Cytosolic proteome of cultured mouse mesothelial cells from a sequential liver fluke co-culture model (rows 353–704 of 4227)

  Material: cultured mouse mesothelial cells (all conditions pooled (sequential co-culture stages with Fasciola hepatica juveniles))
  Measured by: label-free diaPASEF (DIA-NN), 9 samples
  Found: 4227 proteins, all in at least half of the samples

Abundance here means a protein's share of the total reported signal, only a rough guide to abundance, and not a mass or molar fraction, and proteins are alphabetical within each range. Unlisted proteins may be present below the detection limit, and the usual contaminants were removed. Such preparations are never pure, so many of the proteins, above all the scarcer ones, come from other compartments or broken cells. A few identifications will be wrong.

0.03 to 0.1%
  Abce1, ATP-binding cassette sub-family E member 1 — known location: cytoplasm and mitochondrion
  Abracl, Costars family protein ABRACL
  Acp1, Low molecular weight phosphotyrosine protein phosphatase — known location: cytoplasm
  Actbl2, Beta-actin-like protein 2 — known location: cytoplasm and cytoskeleton
  Actn1, Alpha-actinin-1 — known location: cytoplasm and cytoskeleton
  Actn4, Alpha-actinin-4 — known location: nucleus and cytoplasm
  Actr2, Actin-related protein 2 — known location: cytoplasm and cytoskeleton
  Actr3, Actin-related protein 3 — known location: cytoplasm and cytoskeleton
  Acy1, Aminoacylase-1 — known location: cytoplasm
  Adk, Adenosine kinase — known location: nucleus and cytoplasm
  Adprh, ADP-ribosylhydrolase ARH1
  Adsl, Adenylosuccinate lyase
  Adss2, Adenylosuccinate synthetase isozyme 2 — known location: cytoplasm and mitochondrion
  Ahcyl1, S-adenosylhomocysteine hydrolase-like protein 1 — known location: endoplasmic reticulum and cytoplasm
  Ahsa1, Activator of 90 kDa heat shock protein ATPase homolog 1 — known location: cytoplasm and cytosol
  Aldh1a7/Aldh1a1, Aldehyde dehydrogenase, cytosolic 1 — known location: cytoplasm
  Anxa11, Annexin A11 — known location: cytoplasm and melanosome
  Apex1, DNA repair nuclease/redox regulator APEX1 — known location: nucleus and nucleolus
  Arl1, ADP-ribosylation factor-like protein 1 — known location: Golgi and membrane
  Arl2, ADP-ribosylation factor-like protein 2 — known location: mitochondrion and cytoplasm
  Arpc1b, Actin-related protein 2/3 complex subunit 1B — known location: cytoplasm and cytoskeleton
  Arpc2, Actin-related protein 2/3 complex subunit 2 — known location: cytoplasm and cytoskeleton
  Bccip, BRCA2 and CDKN1A-interacting protein — known location: nucleus and cytoplasm
  Bles03, UPF0696 protein C11orf68 homolog
  Blmh, Bleomycin hydrolase — known location: cytoplasm and cytoplasmic granule
  Cacybp, Calcyclin-binding protein — known location: nucleus and cytoplasm
  Cand1, Cullin-associated NEDD8-dissociated protein 1 — known location: cytoplasm and nucleus
  Cap1, Adenylyl cyclase-associated protein 1 — known location: cell membrane
  Caprin1, Caprin-1 — known location: cytoplasm and cytoplasmic ribonucleoprotein granule
  Carm1, Histone-arginine methyltransferase CARM1 — known location: nucleus and cytoplasm
  Cbx1, Chromobox protein homolog 1 — known location: nucleus
  Cbx3, Chromobox protein homolog 3 — known location: nucleus
  Cdv3, Protein CDV3 — known location: cytoplasm
  Chmp4b, Charged multivesicular body protein 4b — known location: cytoplasm and cytosol
  Clic4, Chloride intracellular channel protein 4 — known location: cytoplasm and cytoskeleton
  Cmpk1, UMP-CMP kinase — known location: nucleus and cytoplasm
  Cnn3, Calponin-3
  Copa, Coatomer subunit alpha — known location: cytoplasm and Golgi
  Copb2, Coatomer subunit beta' — known location: cytoplasm and cytosol
  Copz1, Coatomer subunit zeta-1 — known location: cytoplasm and Golgi
  Coro1b, Coronin-1B — known location: cytoplasm and cytoskeleton
  Coro1c, Coronin-1C — known location: cell membrane and cell projection
  Cotl1, Coactosin-like protein — known location: cytoplasm and cytoskeleton
  Crip2, Cysteine-rich protein 2
  Crk, Adapter molecule crk — known location: cytoplasm and cell membrane
  Crot, Peroxisomal carnitine O-octanoyltransferase — known location: peroxisome
  Csnk2a1, Casein kinase II subunit alpha — known location: nucleus
  Csnk2b, Casein kinase II subunit beta — known location: nucleus
  Ctps1, CTP synthase 1 — known location: cytoplasm and cytosol
  Cul1, Cullin-1
  D1Pas1/Ddx3y/Ddx3x, Putative ATP-dependent RNA helicase Pl10
  Dbn1, Drebrin — known location: cytoplasm and cell projection
  Dcps, m7GpppX diphosphatase — known location: cytoplasm and nucleus
  Ddx1, ATP-dependent RNA helicase DDX1 — known location: nucleus and cytoplasm
  Ddx39a/Ddx39b, ATP-dependent RNA helicase DDX39A — known location: nucleus and cytoplasm
  Ddx5, Probable ATP-dependent RNA helicase DDX5 — known location: nucleus and nucleolus
  Ddx6, Probable ATP-dependent RNA helicase DDX6 — known location: cytoplasm and p-body
  Dhx15, ATP-dependent RNA helicase DHX15 — known location: nucleus and nucleolus
  Dhx8, ATP-dependent RNA helicase DHX8 — known location: nucleus
  Dnaja2, DnaJ homolog subfamily A member 2 — known location: membrane
  Dnajc8, DnaJ homolog subfamily C member 8 — known location: nucleus
  Dnm1l, Dynamin-1-like protein — known location: cytoplasm and cytosol
  Dpp3, Dipeptidyl peptidase 3 — known location: cytoplasm and cytosol
  Dpysl2, Dihydropyrimidinase-related protein 2 — known location: cytoplasm and cytosol
  Dr1, Protein Dr1 — known location: nucleus
  Dtymk, Thymidylate kinase
  Eif2s2, Eukaryotic translation initiation factor 2 subunit 2 — known location: cytoplasm and cytosol
  Eif3b, Eukaryotic translation initiation factor 3 subunit B — known location: cytoplasm and stress granule
  Eif3c, Eukaryotic translation initiation factor 3 subunit C — known location: cytoplasm
  Eif3e, Eukaryotic translation initiation factor 3 subunit E — known location: cytoplasm and nucleus
  Eif3f, Eukaryotic translation initiation factor 3 subunit F — known location: cytoplasm
  Eif3g, Eukaryotic translation initiation factor 3 subunit G — known location: cytoplasm and nucleus
  Eif3k, Eukaryotic translation initiation factor 3 subunit K — known location: nucleus and cytoplasm
  Eif3l, Eukaryotic translation initiation factor 3 subunit L — known location: cytoplasm
  Eif4a3, Eukaryotic initiation factor 4A-III — known location: nucleus and cytoplasm
  Eif5b, Eukaryotic translation initiation factor 5B — known location: cytoplasm
  Elp1, Elongator complex protein 1 — known location: cytoplasm and nucleus
  Etf1, Eukaryotic peptide chain release factor subunit 1 — known location: cytoplasm
  Fah, Fumarylacetoacetase
  Farsb, Phenylalanine--tRNA ligase beta subunit — known location: cytoplasm
  Fbl, rRNA 2'-O-methyltransferase fibrillarin — known location: nucleus and nucleolus
  Fen1, Flap endonuclease 1 — known location: nucleus and nucleolus
  Fh, Fumarate hydratase, mitochondrial — known location: mitochondrion and cytoplasm
  Fkbp9, Peptidyl-prolyl cis-trans isomerase FKBP9 — known location: endoplasmic reticulum
  Flnb, Filamin-B — known location: cytoplasm and cell cortex
  G6pdx, Glucose-6-phosphate 1-dehydrogenase X — known location: cytoplasm and cytosol
  Galk1, Galactokinase
  Galm, Galactose mutarotase — known location: cytoplasm
  Gars1, Glycine--tRNA ligase — known location: cytoplasm and mitochondrion
  Gclm, Glutamate--cysteine ligase regulatory subunit
  Gdi1, Rab GDP dissociation inhibitor alpha — known location: cytoplasm and Golgi
  Get3, ATPase GET3 — known location: cytoplasm and endoplasmic reticulum
  Glod4, Glyoxalase domain-containing protein 4 — known location: mitochondrion
  Gmps, GMP synthase [glutamine-hydrolyzing] — known location: cytoplasm and cytosol
  Gspt1, Eukaryotic peptide chain release factor GTP-binding subunit ERF3A
  Gsr, Glutathione reductase, mitochondrial — known location: mitochondrion and cytoplasm
  Gstm4, Glutathione S-transferase Mu 4 — known location: cytoplasm
  H2bc7/H2bc14/H2bc3/…, Histone H2B type 1-F/J/L — known location: nucleus and chromosome
  Hars1, Histidine--tRNA ligase, cytoplasmic — known location: cytoplasm
  Hdgf, Hepatoma-derived growth factor — known location: nucleus and cytoplasm
  Hdlbp, Vigilin — known location: cytoplasm and nucleus
  Hmgcs1, Hydroxymethylglutaryl-CoA synthase, cytoplasmic — known location: cytoplasm
  Hnrnpa1, Heterogeneous nuclear ribonucleoprotein A1 — known location: nucleus and cytoplasm
  Hnrnpa3, Heterogeneous nuclear ribonucleoprotein A3 — known location: nucleus
  Hnrnpab, Heterogeneous nuclear ribonucleoprotein A/B — known location: nucleus and cytoplasm
  Hnrnpf, Heterogeneous nuclear ribonucleoprotein F — known location: nucleus and nucleoplasm
  Hspbp1, Hsp70-binding protein 1
  Hspe1, 10 kDa heat shock protein, mitochondrial — known location: mitochondrion
  Hsph1, Heat shock protein 105 kDa — known location: cytoplasm and nucleus
  Hyi, Putative hydroxypyruvate isomerase
  Hyou1, Hypoxia up-regulated protein 1 — known location: endoplasmic reticulum
  Idh1, Isocitrate dehydrogenase [NADP] cytoplasmic — known location: cytoplasm and cytosol
  Idi1, Isopentenyl-diphosphate Delta-isomerase 1 — known location: peroxisome
  Ipo7, Importin-7 — known location: cytoplasm and nucleus
  Iqgap1, Ras GTPase-activating-like protein IQGAP1 — known location: cell membrane and nucleus
  Isyna1, Inositol-3-phosphate synthase 1 — known location: cytoplasm
  Kif15, Kinesin-like protein KIF15 — known location: cytoplasm and cytoskeleton
  Lars1, Leucine--tRNA ligase, cytoplasmic — known location: cytoplasm
  Lasp1, LIM and SH3 domain protein 1 — known location: cytoplasm and cell cortex
  Lrrc47, Leucine-rich repeat-containing protein 47
  Lsm3, U6 snRNA-associated Sm-like protein LSm3 — known location: nucleus
  Lsm4, U6 snRNA-associated Sm-like protein LSm4 — known location: nucleus
  Lsm6, U6 snRNA-associated Sm-like protein LSm6 — known location: cytoplasm and nucleus
  Lta4h, Leukotriene A-4 hydrolase — known location: cytoplasm
  Luc7l2, Putative RNA-binding protein Luc7-like 2 — known location: nucleus and nucleoplasm
  Magoh/Magohb, Protein mago nashi homolog — known location: nucleus and cytoplasm
  Map1b, Microtubule-associated protein 1B — known location: cytoplasm and cytoskeleton
  Map2k1, Dual specificity mitogen-activated protein kinase kinase 1 — known location: cytoplasm and cytoskeleton
  Map4, Microtubule-associated protein 4 — known location: cytoplasm and cytoskeleton
  Map6, Microtubule-associated protein 6 — known location: cytoplasm and cytoskeleton
  Mapk1, Mitogen-activated protein kinase 1 — known location: cytoplasm and cytoskeleton
  Mapre1, Microtubule-associated protein RP/EB family member 1 — known location: cytoplasm and cytoskeleton
  Mcm2, DNA replication licensing factor MCM2 — known location: nucleus and chromosome
  Mcm3, DNA replication licensing factor MCM3 — known location: nucleus and chromosome
  Mcm4, DNA replication licensing factor MCM4 — known location: nucleus and chromosome
  Mcm6, DNA replication licensing factor MCM6 — known location: nucleus and chromosome
  Mcm7, DNA replication licensing factor MCM7 — known location: nucleus and chromosome
  Me1, NADP-dependent malic enzyme — known location: cytoplasm
  Mob2, MOB kinase activator 2 — known location: nucleus and cytoplasm
  Myh10, Myosin-10 — known location: cell projection and lamellipodium
  Myh9, Myosin-9 — known location: cytoplasm and cytoskeleton
  Myl6, Myosin light polypeptide 6
  Naa15, N-alpha-acetyltransferase 15, NatA auxiliary subunit — known location: cytoplasm and nucleus
  Naa50, N-alpha-acetyltransferase 50 — known location: cytoplasm and nucleus
  Nampt, Nicotinamide phosphoribosyltransferase — known location: nucleus and cytoplasm
  Nans, N-acetylneuraminate-9-phosphate synthase — known location: cytoplasm
  Nap1l4, Nucleosome assembly protein 1-like 4 — known location: nucleus and cytoplasm
  Nedd4l, E3 ubiquitin-protein ligase NEDD4-like — known location: cytoplasm and Golgi
  Nedd8, Ubiquitin-like protein NEDD8 — known location: nucleus
  Nolc1, Nucleolar and coiled-body phosphoprotein 1 — known location: nucleus and nucleolus
  Npepps, Puromycin-sensitive aminopeptidase — known location: cytoplasm and cytosol
  Npm3, Nucleoplasmin-3 — known location: nucleus and nucleolus
  Nudt5, ADP-sugar pyrophosphatase — known location: nucleus
  Nufip2, FMR1-interacting protein NUFIP2 — known location: nucleus and cytoplasm
  Nup85, Nuclear pore complex protein Nup85 — known location: nucleus and nuclear pore complex
  Nup93, Nuclear pore complex protein Nup93 — known location: nucleus and nuclear pore complex
  Pabpc4, Polyadenylate-binding protein
  Paics, Bifunctional phosphoribosylaminoimidazole carboxylase/phosphoribosylaminoimidazole succinocarboxamide synthetase
  Pcbp2, Poly(rC)-binding protein 2 — known location: nucleus and cytoplasm
  Pdcd6, Programmed cell death protein 6 — known location: endoplasmic reticulum and cytoplasmic vesicle
  Pdxk, Pyridoxal kinase — known location: cytoplasm and cytosol
  Pfdn1, Prefoldin subunit 1
  Pfn2, Profilin-2 — known location: cytoplasm and cytoskeleton
  Pgls, 6-phosphogluconolactonase — known location: cytoplasm
  Pir, Pirin — known location: nucleus and cytoplasm
  Pitpna, Phosphatidylinositol transfer protein alpha isoform — known location: cytoplasm and nucleus
  Pklr, Pyruvate kinase PKLR
  Plpbp, Pyridoxal phosphate homeostasis protein
  Pmm2, Phosphomannomutase 2 — known location: cytoplasm
  Polr1c, DNA-directed RNA polymerases I and III subunit RPAC1 — known location: nucleus and cytoplasm
  Ppat, Amidophosphoribosyltransferase
  Ppih, Peptidyl-prolyl cis-trans isomerase H — known location: nucleus and cytoplasm
  Ppm1g, Protein phosphatase 1G — known location: nucleus and membrane
  Ppp1ca/Ppp1cb/Ppp1cc, Serine/threonine-protein phosphatase PP1-alpha catalytic subunit — known location: cytoplasm and nucleus
  Ppp1r7, Protein phosphatase 1 regulatory subunit 7 — known location: nucleus
  Prdx5, Peroxiredoxin-5, mitochondrial — known location: mitochondrion and cytoplasm
  Prkaca/Prkacb, cAMP-dependent protein kinase catalytic subunit alpha — known location: cytoplasm and cell membrane
  Prkar1a, cAMP-dependent protein kinase type I-alpha regulatory subunit — known location: cell membrane
  Prkcsh, Glucosidase 2 subunit beta — known location: endoplasmic reticulum
  Prps1, Ribose-phosphate pyrophosphokinase 1
  Prps1l1, ribose-phosphate diphosphokinase
  Psma2, Proteasome subunit alpha type-2 — known location: cytoplasm and nucleus
  Psmb3, Proteasome subunit beta type-3 — known location: cytoplasm and nucleus
  Psmb4, Proteasome subunit beta type-4 — known location: cytoplasm and nucleus
  Psmc4, 26S proteasome regulatory subunit 6B — known location: cytoplasm and nucleus
  Psmc5, 26S proteasome regulatory subunit 8 — known location: cytoplasm and nucleus
  Psmc6, 26S proteasome regulatory subunit 10B — known location: cytoplasm and nucleus
  Psmd1, 26S proteasome non-ATPase regulatory subunit 1
  Psmd12, 26S proteasome non-ATPase regulatory subunit 12
  Psmd2, 26S proteasome non-ATPase regulatory subunit 2
  Psmd6, 26S proteasome non-ATPase regulatory subunit 6
  Psmd7, 26S proteasome non-ATPase regulatory subunit 7
  Psmd8, 26S proteasome non-ATPase regulatory subunit 8
  Psmd9, 26S proteasome non-ATPase regulatory subunit 9
  Psme2, Proteasome activator complex subunit 2
  Psme3, Proteasome activator complex subunit 3 — known location: nucleus and cytoplasm
  Psph, Phosphoserine phosphatase — known location: cytoplasm and cytosol
  Ptms, Parathymosin
  Qars1, Glutamine--tRNA ligase — known location: cytoplasm and cytosol
  Qdpr, Dihydropteridine reductase
  Rab7a, Ras-related protein Rab-7a — known location: cytoplasmic vesicle and phagosome membrane
  Rangap1, Ran GTPase-activating protein 1 — known location: cytoplasm and nucleus
  Rars1, Arginine--tRNA ligase, cytoplasmic — known location: cytoplasm and cytosol
  Rbm8a, RNA-binding protein 8A — known location: nucleus and cytoplasm
  Rdx, Radixin — known location: cell membrane and cytoplasm
  Rfk, Riboflavin kinase — known location: cytoplasm
  Rnh1, Ribonuclease inhibitor — known location: cytoplasm and nucleus
  Rnpep, Aminopeptidase B — known location: secreted
  Rpia, Ribose-5-phosphate isomerase
  Rpl38, Large ribosomal subunit protein eL38 — known location: cytoplasm
  Rpl39, Large ribosomal subunit protein eL39 — known location: cytoplasm
  Rps15, Small ribosomal subunit protein uS19 — known location: cytoplasm
  Rps24, Small ribosomal subunit protein eS24 — known location: cytoplasm and nucleus
  Rps27l, Small ribosomal subunit protein eS27-like
  Rsu1, Ras suppressor protein 1
  Ruvbl1, RuvB-like 1 — known location: nucleus and nucleoplasm
  Ruvbl2, RuvB-like 2 — known location: nucleus and nucleoplasm
  Sae1, SUMO-activating enzyme subunit 1 — known location: nucleus
  Serpinb6b, NK13
  Sf3b3, Splicing factor 3B subunit 3 — known location: nucleus
  Shcbp1, SHC SH2 domain-binding protein 1 — known location: midbody and cytoplasm
  Skic8, Superkiller complex protein 8 — known location: nucleus and cytoplasm
  Skp1, S-phase kinase-associated protein 1
  Snrpd2, Small nuclear ribonucleoprotein Sm D2 — known location: cytoplasm and cytosol
  Snrpe, Small nuclear ribonucleoprotein E — known location: cytoplasm and cytosol
  Snrpg, Small nuclear ribonucleoprotein G — known location: cytoplasm and cytosol
  Snx3, Sorting nexin-3 — known location: early endosome and cytoplasmic vesicle
  Srrt, Serrate RNA effector molecule homolog — known location: nucleus and nucleoplasm
  Srsf2, Serine/arginine-rich splicing factor 2 — known location: nucleus and nucleoplasm
  Srsf6, Serine/arginine-rich splicing factor 6 — known location: nucleus
  Srsf7, Serine/arginine-rich splicing factor 7 — known location: nucleus and cytoplasm
  Srxn1, Sulfiredoxin-1 — known location: cytoplasm
  Ssrp1, FACT complex subunit SSRP1 — known location: nucleus and chromosome
  Strap, Serine-threonine kinase receptor-associated protein — known location: cytoplasm and nucleus
  Tars1, Threonine--tRNA ligase 1, cytoplasmic — known location: cytoplasm
  Thop1, Thimet oligopeptidase — known location: cytoplasm
  Tma7, Translation machinery-associated protein 7
  Tnnc2, Troponin C, skeletal muscle
  Tpd52l2, Tumor protein D54
  Tpt1, Translationally-controlled tumor protein — known location: cytoplasm
  Trim28, Transcription intermediary factor 1-beta — known location: nucleus
  Ttll12, Tubulin--tyrosine ligase-like protein 12 — known location: cytoplasm and midbody
  Tuba3a/Tuba1a/Tuba1c, Tubulin alpha-3 chain — known location: cytoplasm and cytoskeleton
  Tuba8, Tubulin alpha-8 chain — known location: cytoplasm and cytoskeleton
  Twf1, Twinfilin-1 — known location: cytoplasm and cytoskeleton
  Txndc12, Thioredoxin domain-containing protein 12 — known location: endoplasmic reticulum
  Txnl1, Thioredoxin-like protein 1 — known location: cytoplasm and nucleus
  Tyms, Thymidylate synthase — known location: nucleus and cytoplasm
  Ube2k, Ubiquitin-conjugating enzyme E2 K — known location: cytoplasm
  Ube2l3, Ubiquitin-conjugating enzyme E2 L3 — known location: nucleus and cytoplasm
  Ube2m, NEDD8-conjugating enzyme Ubc12
  Ubl5, Ubiquitin-like protein 5 — known location: cytoplasm and nucleus
  Ubxn1, UBX domain-containing protein 1 — known location: cytoplasm
  Ubxn2b, UBX domain-containing protein 2B — known location: nucleus and cytoplasm
  Uchl5, Ubiquitin carboxyl-terminal hydrolase isozyme L5 — known location: cytoplasm and nucleus
  Ufd1, Ubiquitin recognition factor in ER-associated degradation protein 1 — known location: nucleus and cytoplasm
  Upf1, Regulator of nonsense transcripts 1 — known location: cytoplasm and p-body
  Vat1, Synaptic vesicle membrane protein VAT-1 homolog — known location: cytoplasm and mitochondrion
  Vbp1, Prefoldin subunit 3 — known location: cytoplasm and nucleus
  Vps35, Vacuolar protein sorting-associated protein 35 — known location: cytoplasm and membrane
  Xpo1, Exportin-1 — known location: cytoplasm and nucleus
  Yars1, Tyrosine--tRNA ligase, cytoplasmic — known location: cytoplasm and nucleus
  Ywhag, 14-3-3 protein gamma — known location: cytoplasm and cytosol
  Znrd2, Protein ZNRD2 — known location: cytoplasm

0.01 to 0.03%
  Aarsd1, Alanyl-tRNA editing protein Aarsd1 — known location: cytoplasm
  Abcf2, ATP-binding cassette sub-family F member 2
  Acot7, Cytosolic acyl coenzyme A thioester hydrolase — known location: cytoplasm and cytosol
  Aimp1, Aminoacyl tRNA synthase complex-interacting multifunctional protein 1 — known location: nucleus and cytoplasm
  Aimp2, Aminoacyl tRNA synthase complex-interacting multifunctional protein 2 — known location: cytoplasm and cytosol
  Aip, AH receptor-interacting protein — known location: cytoplasm
  Anp32b, Acidic leucine-rich nuclear phosphoprotein 32 family member B — known location: nucleus
  Anp32e, Acidic leucine-rich nuclear phosphoprotein 32 family member E — known location: cytoplasm and nucleus
  Anxa7, Annexin A7
  Arcn1, Coatomer subunit delta — known location: cytoplasm and Golgi
  Bcat1, Branched-chain-amino-acid aminotransferase, cytosolic — known location: cytoplasm
  Bzw1, eIF5-mimic protein 2
  Cald1, Caldesmon 1
  Calu, Calumenin — known location: endoplasmic reticulum and Golgi
  Capza2, F-actin-capping protein subunit alpha-2
  Cavin3, Caveolae-associated protein 3 — known location: cytoplasm and cytosol
  Cfdp1, Craniofacial development protein 1 — known location: chromosome and centromere
  Cfl2, Cofilin-2 — known location: nucleus and cytoplasm
  Cnbp, CCHC-type zinc finger nucleic acid binding protein — known location: nucleus and cytoplasm
  Copb1, Coatomer subunit beta — known location: cytoplasm and Golgi
  Cycs, Cytochrome c, somatic — known location: mitochondrion
  Cyrib, CYFIP-related Rac1 interactor B — known location: membrane and mitochondrion
  Dhx9, ATP-dependent RNA helicase A — known location: nucleus and nucleoplasm
  Dnpep, Aspartyl aminopeptidase — known location: cytoplasm
  Edc4, Enhancer of mRNA-decapping protein 4 — known location: cytoplasm and p-body
  Eif1ax, Eukaryotic translation initiation factor 1A, X-chromosomal — known location: cytoplasm
  Eif3d, Eukaryotic translation initiation factor 3 subunit D — known location: cytoplasm
  Eif3h, Eukaryotic translation initiation factor 3 subunit H — known location: cytoplasm
  Eif4g2, Eukaryotic translation initiation factor 4 gamma 2
  Eif5, Eukaryotic translation initiation factor 5 — known location: cytoplasm
  Eloc, Elongin-C — known location: nucleus
  Erh, Enhancer of rudimentary homolog — known location: nucleus
  G3bp1, Ras GTPase-activating protein-binding protein 1 — known location: cytoplasm and cytosol
  Ganab, Neutral alpha-glucosidase AB — known location: endoplasmic reticulum and Golgi
  Gspt2/Gspt1, Eukaryotic peptide chain release factor GTP-binding subunit ERF3B — known location: cytoplasm
  Gsta3, Glutathione S-transferase A3 — known location: cytoplasm
  Gstm3, Glutathione S-transferase Mu 3 — known location: cytoplasm
  Hspd1, 60 kDa heat shock protein, mitochondrial — known location: mitochondrion
  Ipo4, Importin-4 — known location: cytoplasm and nucleus
  Kif5b, Kinesin-1 heavy chain — known location: cytoplasm and cytoskeleton
  Kpna2, Importin subunit alpha-1 — known location: cytoplasm and nucleus
  Kpna3, Importin subunit alpha-4 — known location: cytoplasm and nucleus
  Lcp1, Plastin-2 — known location: cytoplasm and cytoskeleton
  Lsm7, U6 snRNA-associated Sm-like protein LSm7 — known location: nucleus
  Lsm8, U6 snRNA-associated Sm-like protein LSm8 — known location: nucleus
  Mars1, Methionine--tRNA ligase, cytoplasmic — known location: cytoplasm and cytosol
  Mcm5, DNA replication licensing factor MCM5 — known location: nucleus and chromosome
  Nars1, Asparagine--tRNA ligase, cytoplasmic — known location: cytoplasm
  Ndrg1, Protein NDRG1 — known location: cytoplasm and cytosol
  Nherf1, Na(+)/H(+) exchange regulatory cofactor NHE-RF1 — known location: cytoplasm and apical cell membrane
  Nsun2, RNA cytosine C(5)-methyltransferase NSUN2 — known location: nucleus and nucleolus
  Otub1, Ubiquitin thioesterase OTUB1 — known location: cytoplasm
  Pbdc1, Protein PBDC1
  Pcmt1, Protein-L-isoaspartate(D-aspartate) O-methyltransferase — known location: cytoplasm and cytosol
  Pfdn5, Prefoldin subunit 5 — known location: nucleus
  Pin1rt1, Peptidyl-prolyl cis-trans isomerase
  Ppid, Peptidyl-prolyl cis-trans isomerase D — known location: cytoplasm and nucleus
  Ppp2cb/Ppp2ca, Serine/threonine-protein phosphatase 2A catalytic subunit beta isoform — known location: cytoplasm and nucleus
  Prep, Prolyl endopeptidase — known location: cytoplasm
  Prpf8, Pre-mRNA-processing-splicing factor 8 — known location: nucleus
  Psmd4, 26S proteasome non-ATPase regulatory subunit 4
  Psmd5, 26S proteasome non-ATPase regulatory subunit 5
  Ptbp2, Polypyrimidine tract-binding protein 2 — known location: nucleus
  Rab1b, Ras-related protein Rab-1B — known location: cytoplasm and membrane
  Rpa1, Replication protein A 70 kDa DNA-binding subunit — known location: nucleus and pml body
  Rpa2, Replication protein A 32 kDa subunit — known location: nucleus and pml body
  Rpl37a, Large ribosomal subunit protein eL43 — known location: cytoplasm
  Rps29, Small ribosomal subunit protein uS14 — known location: cytoplasm and cytosol
  S100a13, Protein S100-A13 — known location: cytoplasm and secreted
  Sgta, Small glutamine-rich tetratricopeptide repeat-containing protein alpha — known location: cytoplasm and nucleus
  Slmap, Sarcolemmal membrane-associated protein — known location: cell membrane and sarcolemma
  Snrnp200, U5 small nuclear ribonucleoprotein 200 kDa helicase — known location: nucleus
  Snrpa1, U2 small nuclear ribonucleoprotein A' — known location: nucleus
  Snx12, Sorting nexin-12 — known location: membrane
  Sptan1, Spectrin alpha chain, non-erythrocytic 1 — known location: cytoplasm and cytoskeleton
  Supt16h, FACT complex subunit SPT16 — known location: nucleus and chromosome
  Tln1, Talin-1 — known location: cell projection and ruffle membrane
  Tm2d3, TM2 domain-containing protein 3 — known location: membrane
  Tmod3, Tropomodulin-3 — known location: cytoplasm and cytoskeleton
  Tomm34, Mitochondrial import receptor subunit TOM34 — known location: cytoplasm and mitochondrion
  Tsn, Translin — known location: cytoplasm and nucleus
  Txndc17, Thioredoxin domain-containing protein 17 — known location: cytoplasm
  U2surp, U2 snRNP-associated SURP motif-containing protein — known location: nucleus
  Uba2, SUMO-activating enzyme subunit 2 — known location: cytoplasm and nucleus
  Uba6, Ubiquitin-like modifier-activating enzyme 6
  Ugp2, UTP--glucose-1-phosphate uridylyltransferase — known location: cytoplasm
  Vnn1, Pantetheinase — known location: cell membrane
  Vta1, Vacuolar protein sorting-associated protein VTA1 homolog — known location: cytoplasm and endosome membrane